== Rattus norvegicus Slc7a9 (b(0,+)-type amino acid transporter 1) ==

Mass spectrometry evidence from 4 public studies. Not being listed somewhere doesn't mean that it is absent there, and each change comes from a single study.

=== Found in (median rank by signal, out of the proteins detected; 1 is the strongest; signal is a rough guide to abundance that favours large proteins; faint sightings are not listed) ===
urine; #360 of 1900 (1 study)
kidney; #3600 of 7300 (3 studies, 840 to 4200)
kidney tubules; #3300 of 5900 (1 study)
glomerulus; #3700 of 6200 (1 study)

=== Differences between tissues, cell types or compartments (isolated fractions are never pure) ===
kidney vs liver [Rattus norvegicus]: quantified only in kidney (n=3)